**cmoB, tRNA U34 carboxymethyltransferase in Pseudomonas putida**

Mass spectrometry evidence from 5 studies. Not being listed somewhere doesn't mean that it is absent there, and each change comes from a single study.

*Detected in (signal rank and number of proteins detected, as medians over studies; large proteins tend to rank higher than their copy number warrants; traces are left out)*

* cultured cells: no. 1400 of 2600 (3 studies, 1100 to 1700)

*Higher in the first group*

* isoprenol vs no isoprenol [Pseudomonas putida KT2440 strain HGL0500 cultured in M9 glucose medium]: 1.6x (n=3)

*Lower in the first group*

* 24 h vs 8 h in deepwell plates [Pseudomonas putida KT2440 engineered strain 2595]: 4.6x (n=3)
* 48 h vs 8 h in tubes [Pseudomonas putida KT2440 engineered strain 2595]: quantified only in tube 8 h (n=3)